# Triple QxxK/R motif-containing protein (Triqk) in Mus musculus

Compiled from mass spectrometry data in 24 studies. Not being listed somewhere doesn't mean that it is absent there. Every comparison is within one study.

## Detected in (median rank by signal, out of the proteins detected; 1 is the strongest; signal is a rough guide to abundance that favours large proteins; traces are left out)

hypothalamus [rank 1900 of 6700 (4 studies, 1100 to 4500)]
late 2-cell embryo [rank 2100 of 5200 (2 studies, 1900 to 2200)]
late 1-cell embryo [rank 2200 of 5200 (2 studies, 1800 to 2600)]
MII oocytes [rank 2200 of 5200 (2 studies, 1900 to 2600)]
brain [rank 2700 of 7200 (6 studies, 1300 to 5600)]
pancreatic islets [rank 3100 of 8500 (2 studies, 560 to 5600)]
striatum [rank 3400 of 7200 (2 studies, 2800 to 4100)]
hippocampus [rank 3300 of 6600 (4 studies, 1500 to 5200)]
dorsal root ganglion [rank 4100 of 8800 (2 studies, 3800 to 4300)]
thoracic aorta [rank 4300 of 7900 (1 study)]
cortical neurons [rank 5800 of 8600 (1 study)]

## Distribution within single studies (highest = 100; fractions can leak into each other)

late 2-cell embryo 100, 4-cell embryo 97, late 1-cell embryo 82, MII oocytes 79, down to blastocyst 31
dorsal spinal cord 100, dorsal root ganglion 27

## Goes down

mouse oocytes and preimplantation embryos; 8-cell embryo vs 4-cell embryo: 1.5-fold (n=3)

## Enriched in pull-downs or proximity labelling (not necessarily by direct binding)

streptavidin pull-downs from L3-L5 dorsal root ganglia of adult mice fed biotin water; Advillin-Cre TurboID vs Cre-negative control, both given biotin water: 7.1-fold (n=8)

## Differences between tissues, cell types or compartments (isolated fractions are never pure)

Mus musculus; dorsal spinal cord vs dorsal root ganglia: 3.7-fold higher (n=6)

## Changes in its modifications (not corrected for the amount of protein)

S7 phosphorylation (B2B9E1): isolated pancreatic islets of mice; norepinephrine (30 min) vs untreated: 1.8-fold lower (n=3)